**sgta (Small glutamine-rich tetratricopeptide repeat-containing protein alpha) in Danio rerio**

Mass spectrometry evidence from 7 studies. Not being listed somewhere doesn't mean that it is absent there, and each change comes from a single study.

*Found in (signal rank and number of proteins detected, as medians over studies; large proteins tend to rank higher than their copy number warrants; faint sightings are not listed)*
• embryo; rank 730 of 3800 (1 study)
• larval trunk; rank 1200 of 5700 (1 study)
• endothelial cells; rank 730 of 2000 (1 study)
• sperm; rank 1300 of 4700 (1 study)
• liver; rank 1400 of 5200 (1 study)
• PAC2 cells; rank 2500 of 6400 (1 study)
• atrium; rank 3200 of 5300 (1 study)
• ventricle; rank 3500 of 5000 (1 study)

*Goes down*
• zebrafish PAC2 embryonic cell line cultured cells | day 28 (late stationary phase) vs day 4 (early exponential phase) | 2× (n=3)